## Effect of the dual TDO2/IDO1 inhibitor AT-0174 on tryptophan metabolites in suspension-grown human BT549 breast cancer cells

BT549 triple-negative breast cancer cells were kept in forced suspension and treated with 10 µM AT-0174 or DMSO vehicle for 48 hours. AT-0174 is a tryptophan mimetic that blocks both TDO2 and IDO1, enzymes that open the indole ring of tryptophan to form N-formylkynurenine, which is then converted to kynurenine. Kynurenine activates the aryl hydrocarbon receptor, and this pathway is proposed to support the invasiveness of these cells.

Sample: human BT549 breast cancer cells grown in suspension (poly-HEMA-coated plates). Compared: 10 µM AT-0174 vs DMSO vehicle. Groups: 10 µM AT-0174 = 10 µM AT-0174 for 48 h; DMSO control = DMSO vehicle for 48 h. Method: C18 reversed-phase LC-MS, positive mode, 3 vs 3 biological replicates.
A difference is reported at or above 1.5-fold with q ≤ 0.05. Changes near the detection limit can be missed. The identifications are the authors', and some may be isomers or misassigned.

Of 17 compounds tested, 4 were higher and 2 lower in “10 µM AT-0174” than in “DMSO control”.

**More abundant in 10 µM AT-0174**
- Indole-3-acetaldehyde; 2×, 3/3 agree
- Tryptophan; 1.8×, 3/3 agree
- 3-Methyleneoxindole; 1.7×, 3/3 agree
- Indole; 1.7×, 3/3 agree

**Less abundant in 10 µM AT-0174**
- Kynurenine or Formyl-5-hydroxykynurenamine; 3.5×, 3/3 agree
- N-Formylkynurenine; 2.5×, 3/3 agree

Tryptophan is higher and N-formylkynurenine and kynurenine are lower, which is what blocking the dioxygenase step should do. Indole, indole-3-acetaldehyde and 3-methyleneoxindole also rise, which may reflect unused tryptophan entering non-kynurenine routes. Kynurenine cannot be separated from the isobaric formyl-5-hydroxykynurenamine by this method.